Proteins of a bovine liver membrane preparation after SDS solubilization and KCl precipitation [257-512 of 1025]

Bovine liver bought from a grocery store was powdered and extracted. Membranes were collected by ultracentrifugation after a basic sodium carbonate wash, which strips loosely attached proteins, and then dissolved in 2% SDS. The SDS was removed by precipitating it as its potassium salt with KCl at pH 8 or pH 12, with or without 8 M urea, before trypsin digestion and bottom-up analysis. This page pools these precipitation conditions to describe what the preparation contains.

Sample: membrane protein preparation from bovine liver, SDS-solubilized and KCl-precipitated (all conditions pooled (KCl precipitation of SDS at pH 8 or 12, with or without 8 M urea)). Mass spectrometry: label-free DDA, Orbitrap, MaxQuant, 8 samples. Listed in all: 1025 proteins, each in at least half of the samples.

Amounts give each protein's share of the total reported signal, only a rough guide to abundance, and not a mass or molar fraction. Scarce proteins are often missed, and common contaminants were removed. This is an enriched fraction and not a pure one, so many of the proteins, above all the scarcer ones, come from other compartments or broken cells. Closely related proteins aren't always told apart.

Rank,Gene,Accession,Description,Abundance (%),Detected in,Annotated in
257,RPL3,P39872,Large ribosomal subunit protein uL3,0.054,6/8,nucleus and nucleolus
258,RPS3,Q3T169,Small ribosomal subunit protein uS3,0.053,8/8,cytoplasm and nucleus
259,RPN2,Q3SZI6,Dolichyl-diphosphooligosaccharide--protein glycosyltransferase subunit 2,0.053,8/8,endoplasmic reticulum
260,PCCB,A0A4W2IG47,"Propionyl-CoA carboxylase beta chain, mitochondrial",0.053,8/8,
261,ASL,Q3SZJ0,Argininosuccinate lyase,0.053,8/8,
262,FTCD,A0A4W2F282,Formimidoyltransferase-cyclodeaminase,0.053,8/8,
263,UGT1A1,A7YWD3,UDP-glucuronosyltransferase,0.052,6/8,
264,CYP8B1,A0A4W2IF27,Cytochrome P450 family 8 subfamily B member 1,0.052,6/8,
265,SLC25A3,P12234,Solute carrier family 25 member 3,0.052,7/8,mitochondrion
266,PSMA4,Q3ZCK9,Proteasome subunit alpha type-4,0.051,8/8,cytoplasm and nucleus
267,LOC113898356,A0A4W2IKL8,Histone H4,0.051,6/8,
268,CCT3,Q3T0K2,T-complex protein 1 subunit gamma,0.05,8/8,cytoplasm
269,SLC27A2,F1MQP2,long-chain-fatty-acid--CoA ligase,0.049,8/8,
270,ACADM,Q3SZB4,"Medium-chain specific acyl-CoA dehydrogenase, mitochondrial",0.049,8/8,mitochondrion
271,AK2,P08166,"Adenylate kinase 2, mitochondrial",0.049,8/8,mitochondrion
272,RPL27,P61356,Large ribosomal subunit protein eL27,0.049,6/8,cytoplasm and cytosol
273,SLC2A2,A0A4W2DBU4,"Solute carrier family 2, facilitated glucose transporter member 2",0.049,8/8,
274,PDIA4,Q29RV1,Protein disulfide-isomerase A4,0.048,8/8,endoplasmic reticulum and melanosome
275,ANXA2,P04272,Annexin A2,0.048,8/8,secreted and extracellular space
276,SUCLG2,Q3MHX5,"Succinate--CoA ligase [GDP-forming] subunit beta, mitochondrial",0.048,8/8,mitochondrion
277,DCXR,Q1JP75,L-xylulose reductase,0.047,8/8,membrane
278,RPS19,Q32PD5,Small ribosomal subunit protein eS19,0.047,7/8,cytoplasm and nucleus
279,HPD,Q5EA20,4-hydroxyphenylpyruvate dioxygenase,0.046,8/8,cytoplasm and endoplasmic reticulum
280,DLD,F1N206,"Dihydrolipoyl dehydrogenase, mitochondrial",0.046,8/8,mitochondrion and nucleus
281,TUBB5,Q2KJD0,Tubulin beta-5 chain,0.046,8/8,cytoplasm and cytoskeleton
282,MGST1,Q64L89,Microsomal glutathione S-transferase 1,0.046,8/8,endoplasmic reticulum and mitochondrion
283,CBR1,Q3SZD7,Carbonyl reductase [NADPH] 1,0.046,8/8,cytoplasm
284,HNRNPF,Q5E9J1,Heterogeneous nuclear ribonucleoprotein F,0.046,8/8,nucleus and nucleoplasm
285,ADI1,Q3ZBL1,Acireductone dioxygenase,0.045,8/8,cytoplasm and nucleus
286,PHB2,Q2HJ97,Prohibitin-2,0.045,7/8,mitochondrion and cytoplasm
287,METTL7A,Q3MHK8,Methyltransferase like 7A,0.045,6/8,
288,RBP4,P18902,Retinol-binding protein 4,0.045,8/8,secreted
289,CATHL1,P22226,Cathelicidin-1,0.045,8/8,secreted
290,A0A4W2FHS1,A0A4W2FHS1,Sushi domain-containing protein,0.044,8/8,
291,ASPH,Q28056,Aspartyl/asparaginyl beta-hydroxylase,0.044,8/8,endoplasmic reticulum
292,CCT6A,Q3MHL7,T-complex protein 1 subunit zeta,0.044,8/8,cytoplasm
293,ATP5PB,P13619,"ATP synthase peripheral stalk subunit b, mitochondrial",0.044,7/8,mitochondrion
294,UGT2B10,Q2KIH0,UDP-glucuronosyltransferase,0.044,6/8,
295,SQOR,F1MKF8,Sulfide quinone oxidoreductase,0.043,6/8,
296,LDHB,Q5E9B1,L-lactate dehydrogenase B chain,0.043,8/8,cytoplasm and mitochondrion
297,CFL1,Q5E9F7,Cofilin-1,0.043,8/8,nucleus and cytoplasm
298,MTCH2,Q9N285,Mitochondrial carrier homolog 2,0.042,8/8,mitochondrion
299,RAC1,P62998,Ras-related C3 botulinum toxin substrate 1,0.042,8/8,cell membrane and melanosome
300,PSMA1,Q3T0X5,Proteasome subunit alpha type-1,0.042,8/8,cytoplasm and nucleus
301,CPT2,Q2KJB7,"Carnitine O-palmitoyltransferase 2, mitochondrial",0.042,6/8,mitochondrion
302,MGC127055,Q2KJJ2,Cytochrome P450,0.042,6/8,
303,CISD1,Q3ZBU2,CDGSH iron-sulfur domain-containing protein 1,0.042,8/8,mitochondrion
304,LAMP2,Q3SZJ7,Lysosomal-associated membrane protein 2,0.042,8/8,
305,NDUFV3,A0AAA9RY96,NADH:ubiquinone oxidoreductase subunit V3,0.041,6/8,
306,CES1,A0AAA9TXG6,Carboxylic ester hydrolase,0.041,8/8,
307,LSS,P84466,Lanosterol synthase,0.041,6/8,endoplasmic reticulum
308,MIA3,Q0VC16,Transport and Golgi organization protein 1 homolog,0.041,7/8,endoplasmic reticulum
309,PKM,A5D984,Pyruvate kinase,0.041,8/8,
310,EHD3,A0AAA9S2K2,EH domain containing 3,0.04,8/8,
311,OGDH,Q148N0,2-oxoglutarate dehydrogenase complex component E1,0.039,8/8,mitochondrion and nucleus
312,DECR2,A0A4W2IGC0,"Peroxisomal 2,4-dienoyl-CoA reductase",0.039,6/8,
313,PSMA3,Q58DU5,Proteasome subunit alpha type-3,0.039,8/8,cytoplasm and nucleus
314,ATP5MF,Q28851,"ATP synthase F(0) complex subunit f, mitochondrial",0.039,7/8,mitochondrion
315,ACADS,Q3ZBF6,"Short-chain specific acyl-CoA dehydrogenase, mitochondrial",0.039,6/8,mitochondrion
316,UQCRB,P00129,Cytochrome b-c1 complex subunit 7,0.039,8/8,mitochondrion
317,NDUFS3,P23709,"NADH dehydrogenase [ubiquinone] iron-sulfur protein 3, mitochondrial",0.038,8/8,mitochondrion
318,BoLA-N,K7QEP0,MHC class I heavy chain,0.038,8/8,
319,CCT5,A0AAA9TEE0,Chaperonin containing TCP1 subunit 5,0.038,8/8,
320,SSR1,A0A4W2C6E5,Translocon-associated protein subunit alpha,0.037,8/8,
321,CYC1,P00125,"Cytochrome c1, heme protein, mitochondrial",0.037,8/8,mitochondrion
322,HNRNPK,Q3T0D0,Heterogeneous nuclear ribonucleoprotein K,0.037,8/8,cytoplasm and nucleus
323,PPIA,P62935,Peptidyl-prolyl cis-trans isomerase A,0.037,8/8,cytoplasm and secreted
324,IDH1,Q9XSG3,Isocitrate dehydrogenase [NADP] cytoplasmic,0.037,8/8,cytoplasm and cytosol
325,ANXA5,P81287,Annexin A5,0.036,8/8,
326,MCCC2,A0A4W2HWS6,methylcrotonoyl-CoA carboxylase,0.036,6/8,
327,AGXT,A7MBF1,Alanine--glyoxylate aminotransferase,0.036,6/8,
328,HSPA9,Q3ZCH0,"Stress-70 protein, mitochondrial",0.036,8/8,mitochondrion and nucleus
329,ADA,P56658,Adenosine deaminase,0.036,8/8,cell membrane and cell junction
330,LOC113906361,A0A4W2FA66,Complement factor H,0.035,6/8,
331,SCCPDH,Q3T067,Saccharopine dehydrogenase-like oxidoreductase,0.035,6/8,
332,ECI2,A0A4W2C6R5,ACB domain-containing protein,0.035,8/8,
333,LOC100299281,A6QQF5,Quinone oxidoreductase-like protein 2,0.035,8/8,
334,PSMD2,P56701,26S proteasome non-ATPase regulatory subunit 2,0.035,8/8,
335,HACD3,A7YY55,Very-long-chain (3R)-3-hydroxyacyl-CoA dehydratase 3,0.035,6/8,endoplasmic reticulum
336,RPL5,Q58DW5,Large ribosomal subunit protein uL18,0.035,7/8,cytoplasm and nucleus
337,RPL11,Q3T087,Large ribosomal subunit protein uL5,0.034,8/8,nucleus and nucleolus
338,PSMB1,Q2TBX6,Proteasome subunit beta type-1,0.034,8/8,cytoplasm and nucleus
339,GC,Q3MHN5,Vitamin D-binding protein,0.034,7/8,secreted
340,SULT1B1,Q3T0Y3,Sulfotransferase 1B1,0.034,8/8,cytoplasm and cytosol
341,TXN,O97680,Thioredoxin,0.033,7/8,nucleus and cytoplasm
342,ACAT1,Q29RZ0,"Acetyl-CoA acetyltransferase, mitochondrial",0.033,8/8,mitochondrion
343,NDUFB10,Q02373,NADH dehydrogenase [ubiquinone] 1 beta subcomplex subunit 10,0.033,8/8,mitochondrion
344,ACSM1,Q9BEA2,"Acyl-coenzyme A synthetase ACSM1, mitochondrial",0.033,8/8,mitochondrion
345,CLTC,P49951,Clathrin heavy chain 1,0.033,8/8,cytoplasmic vesicle membrane and membrane
346,RPS14,F6QMQ4,Small ribosomal subunit protein uS11,0.033,8/8,
347,RPL8,Q3T0S6,Large ribosomal subunit protein uL2,0.033,8/8,cytoplasm
348,SEC13,Q3ZCC9,Protein SEC13 homolog,0.032,8/8,cytoplasmic vesicle and copii-coated vesicle membrane
349,RDX,Q32LP2,Radixin,0.032,8/8,cell membrane and cytoplasm
350,LOC113904213,A0A4W2CI25,Cytochrome P450 family 7 subfamily B member 1,0.032,6/8,
351,LOC113906606,A0A4W2EFR7,Hexose-6-phosphate dehydrogenase/glucose 1-dehydrogenase,0.032,6/8,
352,PSAT1,A6QR28,Phosphoserine aminotransferase,0.032,8/8,
353,ECI1,A0A4W2F6R9,Enoyl-CoA delta isomerase 1,0.032,8/8,
354,A0AAA9SPE3,A0AAA9SPE3,"2,4-dienoyl-CoA reductase [(3E)-enoyl-CoA-producing]",0.032,8/8,
355,LOC113896077,A0A4W2G416,Phylloquinone omega-hydroxylase CYP4F2-like,0.032,6/8,
356,SLC27A4,Q0VCQ2,long-chain-fatty-acid--CoA ligase,0.032,6/8,
357,UBB/UBA52/RPS27A,P0CG53,Polyubiquitin-B,0.032,8/8,cytoplasm and nucleus
358,SPTBN1,A0A4W2I3M8,Spectrin beta chain,0.031,8/8,
359,CYP3A28,P79102,Cytochrome P450 3A28,0.031,8/8,endoplasmic reticulum and microsome membrane
360,LOC113884516,A0A4W2H0V0,Cytochrome P450,0.031,6/8,
361,CD36,A0A4W2GRA7,Platelet glycoprotein 4,0.031,8/8,
362,DNAJB11,Q3ZBA6,DnaJ homolog subfamily B member 11,0.03,8/8,endoplasmic reticulum
363,CCT4,Q2T9X2,T-complex protein 1 subunit delta,0.03,8/8,cytoplasm and melanosome
364,RPL24,Q862I1,Large ribosomal subunit protein eL24,0.03,8/8,cytoplasm
365,ATP2A2,A0A4W2GHP6,Calcium-transporting ATPase,0.03,8/8,
366,RPS17,A5PK63,Small ribosomal subunit protein eS17,0.03,7/8,cytoplasm and nucleus
367,LOC100138004,E1BBB3,UDP-glucuronosyltransferase,0.03,6/8,
368,URAD,A5PJD0,2-oxo-4-hydroxy-4-carboxy-5-ureidoimidazoline decarboxylase,0.029,7/8,peroxisome
369,ALDOA,A0A4W2GSK1,Fructose-bisphosphate aldolase,0.029,6/8,
370,SELENBP1,Q2KJ32,Methanethiol oxidase,0.029,8/8,nucleus and cytoplasm
371,LAMA5,F1MC13,Laminin subunit alpha 5,0.029,8/8,
372,CCT2,Q3ZBH0,T-complex protein 1 subunit beta,0.029,8/8,cytoplasm
373,STOM,A8E4P3,STOM protein,0.029,7/8,
374,DNPEP,Q2HJH1,Aspartyl aminopeptidase,0.029,8/8,cytoplasm
375,COX6C,P04038,Cytochrome c oxidase subunit 6C,0.029,8/8,mitochondrion
376,RPS13,Q56JX8,Small ribosomal subunit protein uS15,0.029,6/8,cytoplasm and nucleus
377,RPL10A,Q5E9E6,Large ribosomal subunit protein uL1,0.029,7/8,cytoplasm
378,ANXA1,P46193,Annexin A1,0.029,8/8,nucleus and cytoplasm
379,PRDX4,Q9BGI2,Peroxiredoxin-4,0.028,6/8,cytoplasm and endoplasmic reticulum
380,FH,A0A4W2EGT9,"Fumarate hydratase, mitochondrial",0.028,8/8,
381,RPL12,P61284,Large ribosomal subunit protein uL11,0.028,8/8,cytoplasm
382,ACAA1,A0AAA9TCH9,Acetyl-CoA acyltransferase 1,0.028,7/8,
383,GYG2,A0A4W2FP25,glycogenin glucosyltransferase,0.028,6/8,
384,TM7SF2,Q8WMV1,Delta(14)-sterol reductase TM7SF2,0.028,6/8,microsome membrane and endoplasmic reticulum
385,NDUFS4,Q02375,"NADH dehydrogenase [ubiquinone] iron-sulfur protein 4, mitochondrial",0.028,8/8,mitochondrion
386,CACYBP,Q3T168,Calcyclin-binding protein,0.028,7/8,nucleus and cytoplasm
387,PRXL2A,Q3ZBK2,Peroxiredoxin-like 2A,0.028,8/8,cytoplasm and secreted
388,RPSA,P26452,Small ribosomal subunit protein uS2,0.028,8/8,cell membrane and cytoplasm
389,NDUFV1,P25708,"NADH dehydrogenase [ubiquinone] flavoprotein 1, mitochondrial",0.028,8/8,mitochondrion
390,KNG1,P01044,Kininogen-1,0.028,8/8,secreted and extracellular space
391,NSDHL,Q3ZBE9,"Sterol-4-alpha-carboxylate 3-dehydrogenase, decarboxylating",0.028,6/8,endoplasmic reticulum and lipid droplet
392,TPI1,Q5E956,Triosephosphate isomerase,0.028,8/8,cytoplasm
393,MSRA,P54149,Mitochondrial peptide methionine sulfoxide reductase,0.028,8/8,mitochondrion
394,NDUFB8,Q02372,"NADH dehydrogenase [ubiquinone] 1 beta subcomplex subunit 8, mitochondrial",0.028,8/8,mitochondrion
395,APOE,Q03247,Apolipoprotein E,0.027,6/8,secreted and extracellular space
396,IDH2,Q04467,"Isocitrate dehydrogenase [NADP], mitochondrial",0.027,8/8,mitochondrion
397,RGS14,A0AAA9S9L1,Regulator of G protein signaling 14,0.027,7/8,
398,UQCRH,P00126,"Cytochrome b-c1 complex subunit 6, mitochondrial",0.027,8/8,mitochondrion
399,GCAT,Q0P5L8,"2-amino-3-ketobutyrate coenzyme A ligase, mitochondrial",0.027,8/8,mitochondrion and nucleus
400,CPOX,E1BKY9,coproporphyrinogen oxidase,0.027,8/8,
401,CYP27A1,A4FV92,Uncharacterized protein,0.026,6/8,
402,SLC25A10,A0A4W2E7R8,Solute carrier family 25 member 10,0.026,6/8,
403,NDUFA4,Q01321,Cytochrome c oxidase subunit NDUFA4,0.026,7/8,mitochondrion
404,SGPL1,A5D788,sphinganine-1-phosphate aldolase,0.026,6/8,
405,RPL23A,Q24JY1,Large ribosomal subunit protein uL23,0.025,8/8,cytoplasm and nucleus
406,RPS18,Q3T0R1,Small ribosomal subunit protein uS13,0.025,8/8,cytoplasm
407,HMGCS2,Q2KIE6,"Hydroxymethylglutaryl-CoA synthase, mitochondrial",0.025,8/8,mitochondrion
408,PEBP1,P13696,Phosphatidylethanolamine-binding protein 1,0.025,8/8,cytoplasm
409,HAGH,Q3B7M2,"Hydroxyacylglutathione hydrolase, mitochondrial",0.025,8/8,mitochondrion and cytoplasm
410,SERPINC1,P41361,Antithrombin-III,0.024,7/8,secreted and extracellular space
411,RAB1B,Q2HJH2,Ras-related protein Rab-1B,0.024,8/8,cytoplasm and membrane
412,SLC25A22,Q08DK4,Mitochondrial glutamate carrier 1,0.024,6/8,mitochondrion
413,ILVBL,A6QQT9,2-hydroxyacyl-CoA lyase 2,0.024,7/8,endoplasmic reticulum
414,A0A4W2DUS1,A0A4W2DUS1,UDP-glucuronosyltransferase,0.024,7/8,
415,ARG1,Q2KJ64,Arginase-1,0.024,8/8,cytoplasm
416,HSD17B12,A0A3Q1MLH4,Very-long-chain 3-oxoacyl-CoA reductase,0.024,6/8,
417,PDIA6,A0AAA9TGA8,Protein disulfide-isomerase A6,0.023,8/8,
418,MVP,Q3SYU9,Major vault protein,0.023,8/8,cytoplasm and nucleus
419,HPX,Q3SZV7,Hemopexin,0.023,6/8,secreted
420,ERP44,Q3T0L2,Endoplasmic reticulum resident protein 44,0.023,8/8,endoplasmic reticulum
421,TMBIM6,Q0V882,Bax inhibitor 1,0.023,8/8,endoplasmic reticulum
422,TIMM8A,Q3ZBS8,Mitochondrial import inner membrane translocase subunit Tim8 A,0.023,5/8,mitochondrion
423,NIPSNAP1,F1MSQ7,Nipsnap homolog 1,0.023,6/8,
424,C4BPA,Q28065,C4b-binding protein alpha chain,0.023,5/8,secreted
425,RPS16,Q3T0X6,Small ribosomal subunit protein uS9,0.023,6/8,cytoplasm and nucleus
426,PSMC4,Q3T030,26S proteasome regulatory subunit 6B,0.023,8/8,cytoplasm and nucleus
427,GANAB,F1N6Y1,GANAB protein,0.023,6/8,
428,ATP5PO,P13621,"ATP synthase peripheral stalk subunit OSCP, mitochondrial",0.023,6/8,mitochondrion
429,CMBL,A0AAA9SQG9,Carboxymethylenebutenolidase homolog,0.022,8/8,
430,ECH1,F6PRB5,Enoyl-CoA hydratase 1,0.022,8/8,
431,RAP1B,P61223,Ras-related protein Rap-1b,0.022,8/8,cell membrane and cytoplasm
432,CAP1,Q3SYV4,Adenylyl cyclase-associated protein 1,0.022,8/8,cell membrane
433,VDAC3,Q9MZ13,Non-selective voltage-gated ion channel VDAC3,0.022,8/8,mitochondrion and membrane
434,RPS9,A6QLG5,Small ribosomal subunit protein uS4,0.022,6/8,cytoplasm and nucleus
435,H1-3,A7MAZ5,Histone H1.3,0.021,8/8,nucleus and chromosome
436,TCP1,Q32L40,T-complex protein 1 subunit alpha,0.021,8/8,cytoplasm and cytosol
437,PDHX,P22439,Pyruvate dehydrogenase protein X component,0.021,6/8,mitochondrion
438,ACAD11,Q0P5G8,Acyl-CoA dehydrogenase family member 11,0.021,6/8,
439,HP,Q2TBU0,Haptoglobin,0.021,8/8,secreted and extracellular space
440,RPL14,Q3T0U2,Large ribosomal subunit protein eL14,0.021,6/8,cytoplasm
441,TUBA4A,P81948,Tubulin alpha-4A chain,0.021,8/8,cytoplasm and cytoskeleton
442,RAB6B,A6QR46,Ras-related protein Rab-6B,0.021,7/8,Golgi and endoplasmic reticulum
443,A0A3Q1LSF0,A0A3Q1LSF0,Ig lamda chain variable region,0.021,8/8,
444,ACADVL,P48818,"Very long-chain specific acyl-CoA dehydrogenase, mitochondrial",0.02,7/8,mitochondrion
445,NT5E,Q05927,5'-nucleotidase,0.02,8/8,cell membrane
446,DNAJA1,Q5E954,DnaJ homolog subfamily A member 1,0.02,6/8,membrane and cytoplasm
447,LRPAP1,Q148K7,Low density lipoprotein receptor-related protein associated protein 1,0.02,8/8,
448,MLEC,A6H797,Malectin,0.02,8/8,
449,ARHGAP1,A0AAA9T4Q3,Rho GTPase activating protein 1,0.02,7/8,
450,RPS6,Q5E995,Small ribosomal subunit protein eS6,0.02,6/8,cytoplasm and nucleus
451,COMT,A7MBI7,Catechol O-methyltransferase,0.02,8/8,cytoplasm and cell membrane
452,PGK1,Q3T0P6,Phosphoglycerate kinase 1,0.02,8/8,cytoplasm and cytosol
453,RAB14,A0A4W2IKA5,Ras-related protein Rab-14,0.02,8/8,
454,TUFM,P49410,"Elongation factor Tu, mitochondrial",0.02,8/8,mitochondrion
455,PPIB,P80311,Peptidyl-prolyl cis-trans isomerase B,0.02,8/8,endoplasmic reticulum and melanosome
456,PSME1,Q4U5R3,Proteasome activator complex subunit 1,0.019,8/8,
457,SULT1C2,Q58CV8,Sulfotransferase,0.019,8/8,
458,OAS1Y,F1MV66,2-5 oligoadenylate synthase,0.019,8/8,
459,VCL,A0A4W2HRV3,Vinculin,0.019,6/8,
460,IGF2R,P08169,Cation-independent mannose-6-phosphate receptor,0.019,7/8,Golgi and endosome membrane
461,DERA,Q3T0V9,Deoxyribose-phosphate aldolase,0.019,8/8,cytoplasm and cytoplasmic granule
462,RPL9,Q3SYR7,Large ribosomal subunit protein uL6,0.019,8/8,cytoplasm
463,KGD4,P82908,Alpha-ketoglutarate dehydrogenase component 4,0.019,8/8,mitochondrion
464,GATM,Q2HJ74,"Glycine amidinotransferase, mitochondrial",0.019,7/8,mitochondrion
465,EIF4A1,Q3SZ54,Eukaryotic initiation factor 4A-I,0.019,8/8,cytoplasm and perinuclear region
466,A0A4W2EWK1,A0A4W2EWK1,UDP-glucuronosyltransferase,0.019,6/8,
467,NIP7,A0A4W2GTB0,Cytochrome b5 type B,0.019,6/8,
468,LOC113895341,A0A4W2EXA8,Core histone macro-H2A,0.019,8/8,
469,A0A4W2DUT0,A0A4W2DUT0,glucuronosyltransferase,0.019,6/8,
470,PLEC,A0A3Q1MRS3,Plectin,0.019,8/8,
471,PRDX6,O77834,Peroxiredoxin-6,0.019,6/8,cytoplasm and lysosome
472,PCBP1,Q5E9A3,Poly(rC)-binding protein 1,0.019,8/8,nucleus and cytoplasm
473,HMOX2,F1MTY9,heme oxygenase (biliverdin-producing),0.018,5/8,
474,RCN2,Q0VCQ9,Reticulocalbin 2,0.018,5/8,
475,RETSAT,A0A4W2CFK6,"All-trans-retinol 13,14-reductase",0.018,6/8,
476,VAT1,F1MUP9,Vesicle amine transport 1,0.018,8/8,
477,TMEM30A,Q17QL5,Cell cycle control protein 50A,0.018,8/8,membrane and Golgi
478,GSTZ1,A0AAA9RWW2,Glutathione S-transferase zeta 1,0.018,8/8,
479,RPS11,Q3T0V4,Small ribosomal subunit protein uS17,0.018,6/8,cytoplasm and nucleus
480,DARS1,Q3SYZ4,"Aspartate--tRNA ligase, cytoplasmic",0.018,8/8,cytoplasm
481,OS9,Q3MHX6,Protein OS-9,0.018,8/8,endoplasmic reticulum
482,RPL4,Q58DW0,Large ribosomal subunit protein uL4,0.018,8/8,cytoplasm
483,RPS15,Q56K10,Small ribosomal subunit protein uS19,0.018,7/8,cytoplasm
484,CNPY4,Q3SWX1,Protein canopy homolog 4,0.018,6/8,secreted
485,GNB1,P62871,Guanine nucleotide-binding protein G(I)/G(S)/G(T) subunit beta-1,0.018,6/8,
486,MYH14,A0A4W2CNE0,Myosin heavy chain 14,0.018,8/8,
487,GSN,Q3SX14,Gelsolin,0.018,7/8,cytoplasm and cytoskeleton
488,A0A4W2GAR4,A0A4W2GAR4,Endoplasmic reticulum-Golgi intermediate compartment protein,0.018,8/8,
489,EPPK1,A0A3Q1LMV9,Epiplakin 1,0.018,6/8,
490,PGAM1/PGAM2,Q3SZ62,Phosphoglycerate mutase 1,0.017,8/8,
491,EBP,Q3ZBT8,cholestenol Delta-isomerase,0.017,6/8,
492,XDH,P80457,Xanthine dehydrogenase/oxidase,0.017,6/8,cytoplasm and peroxisome
493,FAU,P62866,Small ribosomal subunit protein eS30,0.017,8/8,
494,CMPK1,Q2KIW9,UMP-CMP kinase,0.017,7/8,nucleus and cytoplasm
495,SDHB,Q3T189,"Succinate dehydrogenase [ubiquinone] iron-sulfur subunit, mitochondrial",0.017,8/8,mitochondrion
496,ARSD,A0A4W2FP00,Arylsulfatase D-like,0.017,7/8,
497,SAA1,P35541,Serum amyloid A protein,0.017,8/8,secreted
498,LOC107131209,A0AAA9SKB0,C4a anaphylatoxin,0.017,8/8,
499,MGC152281,A0A4W2HL20,Retinol dehydrogenase 12-like,0.017,6/8,
500,ABCB11,A0A4W2EWM6,Uncharacterized protein,0.017,8/8,
501,CATHL4,P33046,Cathelicidin-4,0.017,7/8,secreted
502,ARF6,A0AAA9TT41,Uncharacterized protein,0.017,7/8,
503,PLXNB2,A0A4W2CEK6,Sema domain-containing protein,0.017,6/8,
504,RRBP1,A0A4W2FEJ3,Ribosome binding protein 1,0.017,8/8,
505,ANXA3,Q3SWX7,Annexin A3,0.016,8/8,
506,AHSG,P12763,Alpha-2-HS-glycoprotein,0.016,5/8,secreted
507,ST13,A0A4W2C2T9,STI1 domain-containing protein,0.016,8/8,
508,HEBP1,Q148C9,Heme-binding protein 1,0.016,8/8,cytoplasm
509,FAM162A,Q2NKR7,Protein FAM162A,0.016,8/8,mitochondrion
510,HDLBP,A0A4W2HW61,High density lipoprotein binding protein,0.016,8/8,
511,ATP1B1,A0A4W2CUW7,Sodium/potassium-transporting ATPase subunit beta,0.016,8/8,
512,VKORC1,Q6B4J2,Vitamin K epoxide reductase complex subunit 1,0.016,5/8,endoplasmic reticulum